## UBB, Polyubiquitin-B in Equus caballus

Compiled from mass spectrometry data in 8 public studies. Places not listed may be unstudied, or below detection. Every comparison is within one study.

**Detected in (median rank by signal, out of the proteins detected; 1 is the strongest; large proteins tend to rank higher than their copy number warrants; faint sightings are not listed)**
* uterine fluid; rank 11 of 360 (1 study)
* articular cartilage; rank 34 of 3000 (1 study)
* yolk sac fluid; rank 37 of 660 (1 study)
* conceptus; rank 54 of 730 (1 study)
* endometrium; rank 150 of 2000 (1 study)
* seminal plasma; rank 150 of 550 (1 study)
* synovial fluid; rank 360 of 670 (1 study)

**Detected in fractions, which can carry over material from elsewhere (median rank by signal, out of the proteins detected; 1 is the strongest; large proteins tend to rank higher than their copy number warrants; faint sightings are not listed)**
* uterine fluid, extracellular vesicles; rank 12 of 950 (1 study)
* superficial digital flexor tendon, fascicles; rank 56 of 230 (1 study)
* superficial digital flexor tendon, interfascicular matrix; rank 81 of 370 (1 study)